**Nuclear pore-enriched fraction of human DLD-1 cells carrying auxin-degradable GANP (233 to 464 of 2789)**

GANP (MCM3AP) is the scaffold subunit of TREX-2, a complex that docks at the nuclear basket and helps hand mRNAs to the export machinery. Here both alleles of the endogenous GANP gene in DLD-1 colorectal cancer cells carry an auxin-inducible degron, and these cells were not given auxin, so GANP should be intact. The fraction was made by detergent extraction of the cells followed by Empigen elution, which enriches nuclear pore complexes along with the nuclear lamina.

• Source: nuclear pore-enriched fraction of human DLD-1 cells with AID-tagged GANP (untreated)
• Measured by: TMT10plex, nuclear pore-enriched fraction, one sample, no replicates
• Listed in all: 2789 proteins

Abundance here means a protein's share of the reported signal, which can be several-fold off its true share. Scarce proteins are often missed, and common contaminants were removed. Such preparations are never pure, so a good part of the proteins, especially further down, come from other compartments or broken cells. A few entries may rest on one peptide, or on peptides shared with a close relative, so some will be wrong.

233. U3 small nucleolar RNA-interacting protein 2 (RRP9) [O43818]; 0.09%
234. Tyrosine-protein kinase BAZ1B (BAZ1B) [Q9UIG0]; 0.089%
235. BAR/IMD domain-containing adapter protein 2-like 1 (BAIAP2L1) [Q9UHR4]; 0.089%
236. Nuclear RNA export factor 1 (NXF1) [Q9UBU9]; 0.089%
237. Kinesin-like protein KIF2A (KIF2A) [O00139]; 0.089%
238. Alpha-adducin (ADD1) [P35611]; 0.088%
239. U1 small nuclear ribonucleoprotein 70 kDa (SNRNP70) [P08621]; 0.088%
240. Death-inducer obliterator 1 (DIDO1) [Q9BTC0]; 0.088%
241. RNA-splicing ligase RtcB homolog (RTCB) [Q9Y3I0]; 0.087%
242. Actin, alpha skeletal muscle (ACTA1) [P68133]; 0.087%
243. U3 small nucleolar RNA-associated protein 15 homolog (UTP15) [Q8TED0]; 0.087%
244. U3 small nucleolar ribonucleoprotein protein MPP10 (MPHOSPH10) [O00566]; 0.087%
245. BAR/IMD domain-containing adapter protein 2 (BAIAP2) [Q9UQB8]; 0.086%
246. Protein phosphatase 1 regulatory subunit 12A (PPP1R12A) [O14974]; 0.086%
247. Protein RRP5 homolog (PDCD11) [Q14690]; 0.085%
248. Nucleoporin p54 (NUP54) [Q7Z3B4]; 0.085%
249. Serine/threonine-protein phosphatase 1 regulatory subunit 10 (PPP1R10) [Q96QC0]; 0.084%
250. TP53-binding protein 1 (TP53BP1) [Q12888]; 0.084%
251. Targeting protein for Xklp2 (TPX2) [Q9ULW0]; 0.084%
252. A-kinase anchor protein 9 (AKAP9) [Q99996]; 0.083%
253. E3 ubiquitin-protein ligase RBBP6 (RBBP6) [Q7Z6E9]; 0.082%
254. Flap endonuclease 1 (FEN1) [P39748]; 0.082%
255. RNA-binding protein 39 (RBM39) [Q14498]; 0.082%
256. DNA repair nuclease/redox regulator APEX1 (APEX1) [P27695]; 0.081%
257. Dynamin-2 (DNM2) [P50570]; 0.08%
258. WD repeat-containing protein 5 (WDR5) [P61964]; 0.079%
259. Ran GTPase-activating protein 1 (RANGAP1) [P46060]; 0.079%
260. RuvB-like 2 (RUVBL2) [Q9Y230]; 0.078%
261. U2 snRNP-associated SURP motif-containing protein (U2SURP) [O15042]; 0.077%
262. Nuclear mitotic apparatus protein 1 (NUMA1) [Q14980]; 0.075%
263. Gamma-adducin (ADD3) [Q9UEY8]; 0.075%
264. Transcriptional repressor p66-alpha (GATAD2A) [Q86YP4]; 0.075%
265. Chromosome alignment-maintaining phosphoprotein 1 (CHAMP1) [Q96JM3]; 0.074%
266. Sickle tail protein homolog (KIAA1217) [Q5T5P2]; 0.074%
267. SWI/SNF-related matrix-associated actin-dependent regulator of chromatin subfamily E member 1 (SMARCE1) [Q969G3]; 0.074%
268. Actin-related protein 2/3 complex subunit 2 (ARPC2) [O15144]; 0.074%
269. Serine/arginine-rich splicing factor 11 (SRSF11) [Q05519]; 0.073%
270. Large ribosomal subunit protein uL18 (RPL5) [P46777]; 0.073%
271. Nuclear pore complex protein Nup88 (NUP88) [Q99567]; 0.073%
272. Ribosome biogenesis protein BMS1 homolog (BMS1) [Q14692]; 0.073%
273. Small ribosomal subunit protein RACK1 (RACK1) [P63244]; 0.073%
274. CCAAT/enhancer-binding protein zeta (CEBPZ) [Q03701]; 0.072%
275. Paired amphipathic helix protein Sin3a (SIN3A) [Q96ST3]; 0.072%
276. Nibrin (NBN) [O60934]; 0.071%
277. THO complex subunit 5 (THOC5) [Q13769]; 0.07%
278. Ankycorbin (RAI14) [Q9P0K7]; 0.07%
279. Citron Rho-interacting kinase (CIT) [O14578]; 0.07%
280. Histone deacetylase 2 (HDAC2) [Q92769]; 0.069%
281. Cleavage stimulation factor subunit 3 (CSTF3) [Q12996]; 0.069%
282. MYND-type zinc finger-containing chromatin reader ZMYND8 (ZMYND8) [Q9ULU4]; 0.068%
283. Mediator of RNA polymerase II transcription subunit 12 (MED12) [Q93074]; 0.067%
284. Histone deacetylase 1 (HDAC1) [Q13547]; 0.067%
285. PHD finger protein 3 (PHF3) [Q92576]; 0.066%
286. Nucleolar protein 6 (NOL6) [Q9H6R4]; 0.066%
287. RNA-binding protein with serine-rich domain 1 (RNPS1) [Q15287]; 0.066%
288. Microtubule-associated protein 2 (MAP2) [P11137]; 0.066%
289. Kinesin-like protein KIF23 (KIF23) [Q02241]; 0.066%
290. Heterogeneous nuclear ribonucleoprotein A/B (HNRNPAB) [Q99729]; 0.065%
291. Bromodomain-containing protein 2 (BRD2) [P25440]; 0.065%
292. Staphylococcal nuclease domain-containing protein 1 (SND1) [Q7KZF4]; 0.065%
293. Myosin-14 (MYH14) [Q7Z406]; 0.064%
294. Kinesin-like protein KIF2C (KIF2C) [Q99661]; 0.063%
295. 5'-nucleotidase (NT5E) [P21589]; 0.063%
296. Replication factor C subunit 1 (RFC1) [P35251]; 0.062%
297. Lysine-specific histone demethylase 1A (KDM1A) [O60341]; 0.062%
298. HEAT repeat-containing protein 1 (HEATR1) [Q9H583]; 0.061%
299. PAX3- and PAX7-binding protein 1 (PAXBP1) [Q9Y5B6]; 0.061%
300. E3 ubiquitin-protein ligase BRE1A (RNF20) [Q5VTR2]; 0.061%
301. Poly(U)-binding-splicing factor PUF60 (PUF60) [Q9UHX1]; 0.061%
302. Cleavage and polyadenylation specificity factor subunit 7 (CPSF7) [Q8N684]; 0.061%
303. RNA helicase aquarius (AQR) [O60306]; 0.061%
304. CAP-Gly domain-containing linker protein 1 (CLIP1) [P30622]; 0.061%
305. Calcium homeostasis endoplasmic reticulum protein (CHERP) [Q8IWX8]; 0.06%
306. U2 small nuclear ribonucleoprotein A' (SNRPA1) [P09661]; 0.06%
307. ATPase MORC2 (MORC2) [Q9Y6X9]; 0.06%
308. Chromosome-associated kinesin KIF4A (KIF4A) [O95239]; 0.06%
309. Zinc finger CCCH domain-containing protein 15 (ZC3H15) [Q8WU90]; 0.06%
310. Serine/threonine-protein kinase MRCK beta (CDC42BPB) [Q9Y5S2]; 0.06%
311. Septin-10 (SEPTIN10) [Q9P0V9]; 0.059%
312. SWI/SNF-related matrix-associated actin-dependent regulator of chromatin subfamily A member 4 (SMARCA4) [P51532]; 0.059%
313. Cleavage and polyadenylation specificity factor subunit 2 (CPSF2) [Q9P2I0]; 0.059%
314. Microfibrillar-associated protein 1 (MFAP1) [P55081]; 0.059%
315. Afadin (AFDN) [P55196]; 0.058%
316. Splicing factor U2AF 65 kDa subunit (U2AF2) [P26368]; 0.058%
317. Unconventional myosin-Va (MYO5A) [Q9Y4I1]; 0.058%
318. Heterogeneous nuclear ribonucleoprotein M (HNRNPM) [P52272]; 0.058%
319. Peptidyl-prolyl cis-trans isomerase FKBP3 (FKBP3) [Q00688]; 0.058%
320. Periphilin-1 (PPHLN1) [Q8NEY8]; 0.057%
321. SERPINE1 mRNA-binding protein 1 (SERBP1) [Q8NC51]; 0.057%
322. X-ray repair cross-complementing protein 5 (XRCC5) [P13010]; 0.057%
323. Metastasis-associated protein MTA1 (MTA1) [Q13330]; 0.057%
324. RNA-binding protein 28 (RBM28) [Q9NW13]; 0.057%
325. Myosin light polypeptide 6 (MYL6) [P60660]; 0.057%
326. Cleavage stimulation factor subunit 1 (CSTF1) [Q05048]; 0.056%
327. Pogo transposable element with ZNF domain (POGZ) [Q7Z3K3]; 0.056%
328. Mediator of RNA polymerase II transcription subunit 1 (MED1) [Q15648]; 0.056%
329. Nucleosome-remodeling factor subunit BPTF (BPTF) [Q12830]; 0.056%
330. DNA-directed RNA polymerase I subunit RPA2 (POLR1B) [Q9H9Y6]; 0.056%
331. Zinc finger CCCH domain-containing protein 11A (ZC3H11A) [O75152]; 0.056%
332. Probable ATP-dependent RNA helicase DDX6 (DDX6) [P26196]; 0.055%
333. E3 ubiquitin-protein ligase BRE1B (RNF40) [O75150]; 0.055%
334. N-acylneuraminate cytidylyltransferase (CMAS) [Q8NFW8]; 0.055%
335. Protein virilizer homolog (VIRMA) [Q69YN4]; 0.055%
336. Nuclear pore complex protein Nup107 (NUP107) [P57740]; 0.055%
337. Eukaryotic translation initiation factor 2 subunit 3 (EIF2S3) [P41091]; 0.054%
338. Msx2-interacting protein (SPEN) [Q96T58]; 0.054%
339. Transcriptional regulator ATRX (ATRX) [P46100]; 0.054%
340. Transcription elongation regulator 1 (TCERG1) [O14776]; 0.054%
341. ATPase family AAA domain-containing protein 2 (ATAD2) [Q6PL18]; 0.054%
342. U3 small nucleolar RNA-associated protein 18 homolog (UTP18) [Q9Y5J1]; 0.053%
343. Protein AATF (AATF) [Q9NY61]; 0.053%
344. DNA repair protein XRCC1 (XRCC1) [P18887]; 0.053%
345. General transcription factor 3C polypeptide 4 (GTF3C4) [Q9UKN8]; 0.053%
346. Remodeling and spacing factor 1 (RSF1) [Q96T23]; 0.053%
347. RNA cytidine acetyltransferase (NAT10) [Q9H0A0]; 0.052%
348. RNA polymerase-associated protein CTR9 homolog (CTR9) [Q6PD62]; 0.052%
349. Cold-inducible RNA-binding protein (CIRBP) [Q14011]; 0.052%
350. E1A-binding protein p400 (EP400) [Q96L91]; 0.052%
351. Unconventional myosin-XVIIIa (MYO18A) [Q92614]; 0.052%
352. General transcription and DNA repair factor IIH helicase/translocase subunit XPB (ERCC3) [P19447]; 0.052%
353. Single-stranded DNA-binding protein, mitochondrial (SSBP1) [Q04837]; 0.051%
354. Pre-mRNA cleavage complex 2 protein Pcf11 (PCF11) [O94913]; 0.051%
355. Pre-mRNA-processing factor 17 (CDC40) [O60508]; 0.051%
356. Cleavage and polyadenylation specificity factor subunit 6 (CPSF6) [Q16630]; 0.051%
357. Protein POF1B (POF1B) [Q8WVV4]; 0.05%
358. Nucleoporin NUP35 (NUP35) [Q8NFH5]; 0.05%
359. TRIO and F-actin-binding protein (TRIOBP) [Q9H2D6]; 0.05%
360. Putative RNA-binding protein Luc7-like 2 (LUC7L2) [Q9Y383]; 0.05%
361. Malate dehydrogenase, mitochondrial (MDH2) [P40926]; 0.05%
362. Pre-mRNA-splicing regulator WTAP (WTAP) [Q15007]; 0.05%
363. Actin-related protein 2/3 complex subunit 5 (ARPC5) [O15511]; 0.05%
364. THO complex subunit 6 (THOC6) [Q86W42]; 0.049%
365. Splicing factor 3A subunit 1 (SF3A1) [Q15459]; 0.049%
366. Bifunctional polynucleotide phosphatase/kinase (PNKP) [Q96T60]; 0.049%
367. NF-kappa-B-repressing factor (NKRF) [O15226]; 0.049%
368. Cytospin-A (SPECC1L) [Q69YQ0]; 0.049%
369. E3 ubiquitin/ISG15 ligase TRIM25 (TRIM25) [Q14258]; 0.049%
370. Nuclear pore glycoprotein p62 (NUP62) [P37198]; 0.049%
371. Pericentrin (PCNT) [O95613]; 0.049%
372. THO complex subunit 3 (THOC3) [Q96J01]; 0.048%
373. Mediator of RNA polymerase II transcription subunit 14 (MED14) [O60244]; 0.048%
374. Biorientation of chromosomes in cell division protein 1-like 1 (BOD1L1) [Q8NFC6]; 0.048%
375. SH3 domain-containing kinase-binding protein 1 (SH3KBP1) [Q96B97]; 0.048%
376. Set1/Ash2 histone methyltransferase complex subunit ASH2 (ASH2L) [Q9UBL3]; 0.048%
377. U3 small nucleolar RNA-associated protein 14 homolog A (UTP14A) [Q9BVJ6]; 0.048%
378. 5'-3' exoribonuclease 2 (XRN2) [Q9H0D6]; 0.048%
379. Inosine-5'-monophosphate dehydrogenase 2 (IMPDH2) [P12268]; 0.048%
380. Nuclear pore complex protein Nup155 (NUP155) [O75694]; 0.048%
381. Large ribosomal subunit protein uL3 (RPL3) [P39023]; 0.048%
382. Large ribosomal subunit protein eL6 (RPL6) [Q02878]; 0.048%
383. Zinc finger protein ubi-d4 (DPF2) [Q92785]; 0.048%
384. Rac GTPase-activating protein 1 (RACGAP1) [Q9H0H5]; 0.047%
385. Protein TASOR (TASOR) [Q9UK61]; 0.047%
386. Methionine aminopeptidase 1 (METAP1) [P53582]; 0.047%
387. Splicing factor 45 (RBM17) [Q96I25]; 0.047%
388. Histone-binding protein RBBP7 (RBBP7) [Q16576]; 0.047%
389. U4/U6 small nuclear ribonucleoprotein Prp3 (PRPF3) [O43395]; 0.047%
390. Protein KRI1 homolog (KRI1) [Q8N9T8]; 0.046%
391. Zinc finger CCCH domain-containing protein 13 (ZC3H13) [Q5T200]; 0.046%
392. ATP synthase F(1) complex subunit beta, mitochondrial (ATP5F1B) [P06576]; 0.046%
393. 60S ribosome subunit biogenesis protein NIP7 homolog (NIP7) [Q9Y221]; 0.046%
394. Zinc finger CCCH domain-containing protein 4 (ZC3H4) [Q9UPT8]; 0.046%
395. Tuftelin-interacting protein 11 (TFIP11) [Q9UBB9]; 0.046%
396. Nucleoporin p58/p45 (NUP58) [Q9BVL2]; 0.046%
397. X-ray repair cross-complementing protein 6 (XRCC6) [P12956]; 0.045%
398. Non-selective voltage-gated ion channel VDAC2 (VDAC2) [P45880]; 0.045%
399. Ensconsin (MAP7) [Q14244]; 0.045%
400. Phenylalanine--tRNA ligase beta subunit (FARSB) [Q9NSD9]; 0.045%
401. Large ribosomal subunit protein uL4 (RPL4) [P36578]; 0.045%
402. Double-strand-break repair protein rad21 homolog (RAD21) [O60216]; 0.044%
403. Nucleoporin Nup37 (NUP37) [Q8NFH4]; 0.044%
404. Cell migration-inducing and hyaluronan-binding protein (CEMIP) [Q8WUJ3]; 0.044%
405. General transcription factor 3C polypeptide 1 (GTF3C1) [Q12789]; 0.044%
406. Regulator of chromosome condensation (RCC1) [P18754]; 0.044%
407. Nucleolar protein 8 (NOL8) [Q76FK4]; 0.044%
408. Kinesin-1 heavy chain (KIF5B) [P33176]; 0.044%
409. Histone-binding protein RBBP4 (RBBP4) [Q09028]; 0.044%
410. Exosome complex component RRP45 (EXOSC9) [Q06265]; 0.043%
411. Chromodomain-helicase-DNA-binding protein 1 (CHD1) [O14646]; 0.043%
412. Galectin-8 (LGALS8) [O00214]; 0.043%
413. Pyruvate kinase PKM (PKM) [P14618]; 0.043%
414. c("Lamina-associated polypeptide 2, isoforms beta/gamma (TMPO) [ENSG00000120802]; 0.043%
415. Pre-mRNA 3'-end-processing factor FIP1 (FIP1L1) [Q6UN15]; 0.043%
416. 28S rRNA (cytosine(4447)-C(5))-methyltransferase (NOP2) [P46087]; 0.043%
417. Protein IWS1 homolog (IWS1) [Q96ST2]; 0.043%
418. Isoleucine--tRNA ligase, cytoplasmic (IARS1) [P41252]; 0.043%
419. ELKS/Rab6-interacting/CAST family member 1 (ERC1) [Q8IUD2]; 0.043%
420. Transcription intermediary factor 1-beta (TRIM28) [Q13263]; 0.042%
421. FMR1-interacting protein NUFIP2 (NUFIP2) [Q7Z417]; 0.042%
422. Arginine--tRNA ligase, cytoplasmic (RARS1) [P54136]; 0.042%
423. ATP-dependent RNA helicase DDX18 (DDX18) [Q9NVP1]; 0.042%
424. Nipped-B-like protein (NIPBL) [Q6KC79]; 0.042%
425. Cell division cycle and apoptosis regulator protein 1 (CCAR1) [Q8IX12]; 0.042%
426. S1 RNA-binding domain-containing protein 1 (SRBD1) [Q8N5C6]; 0.042%
427. Cell growth-regulating nucleolar protein (LYAR) [Q9NX58]; 0.042%
428. Serine/threonine-protein kinase PRP4 homolog (PRP4K) [Q13523]; 0.042%
429. Transformation/transcription domain-associated protein (TRRAP) [Q9Y4A5]; 0.041%
430. Eukaryotic translation initiation factor 2 subunit 2 (EIF2S2) [P20042]; 0.041%
431. Transcriptional repressor p66-beta (GATAD2B) [Q8WXI9]; 0.041%
432. Clathrin heavy chain 1 (CLTC) [Q00610]; 0.041%
433. SAFB-like transcription modulator (SLTM) [Q9NWH9]; 0.041%
434. Small ribosomal subunit protein eS1 (RPS3A) [P61247]; 0.041%
435. RNA-binding protein FXR1 (FXR1) [P51114]; 0.041%
436. Non-selective voltage-gated ion channel VDAC1 (VDAC1) [P21796]; 0.041%
437. Luc7-like protein 3 (LUC7L3) [O95232]; 0.041%
438. Target of EGR1 protein 1 (TOE1) [Q96GM8]; 0.041%
439. AT-rich interactive domain-containing protein 2 (ARID2) [Q68CP9]; 0.041%
440. RNA-binding protein 27 (RBM27) [Q9P2N5]; 0.041%
441. Serine protease 23 (PRSS23) [O95084]; 0.041%
442. Proliferation-associated protein 2G4 (PA2G4) [Q9UQ80]; 0.041%
443. High mobility group protein B3 (HMGB3) [O15347]; 0.041%
444. Ataxin-2-like protein (ATXN2L) [Q8WWM7]; 0.041%
445. General transcription factor 3C polypeptide 2 (GTF3C2) [Q8WUA4]; 0.04%
446. Histone-lysine N-methyltransferase NSD3 (NSD3) [Q9BZ95]; 0.04%
447. Small ribosomal subunit protein uS2 (RPSA) [P08865]; 0.04%
448. Envoplakin (EVPL) [Q92817]; 0.04%
449. Chromobox protein homolog 8 (CBX8) [Q9HC52]; 0.04%
450. M-phase phosphoprotein 8 (MPHOSPH8) [Q99549]; 0.04%
451. Nuclear pore complex protein Nup50 (NUP50) [Q9UKX7]; 0.04%
452. Peptidyl-prolyl cis-trans isomerase G (PPIG) [Q13427]; 0.039%
453. Unconventional myosin-Vb (MYO5B) [Q9ULV0]; 0.039%
454. Nucleoporin SEH1 (SEH1L) [Q96EE3]; 0.039%
455. Peptidyl-prolyl cis-trans isomerase-like 1 (PPIL1) [Q9Y3C6]; 0.039%
456. Polyribonucleotide nucleotidyltransferase 1, mitochondrial (PNPT1) [Q8TCS8]; 0.039%
457. Transcription initiation factor TFIID subunit 6 (TAF6) [P49848]; 0.039%
458. RNA-binding protein 15 (RBM15) [Q96T37]; 0.039%
459. Tubulin alpha-4A chain (TUBA4A) [P68366]; 0.039%
460. H/ACA ribonucleoprotein complex subunit 1 (GAR1) [Q9NY12]; 0.038%
461. RNA-binding protein 26 (RBM26) [Q5T8P6]; 0.038%
462. RRP15-like protein (RRP15) [Q9Y3B9]; 0.038%
463. Zinc finger MYM-type protein 2 (ZMYM2) [Q9UBW7]; 0.038%
464. Catenin alpha-1 (CTNNA1) [P35221]; 0.038%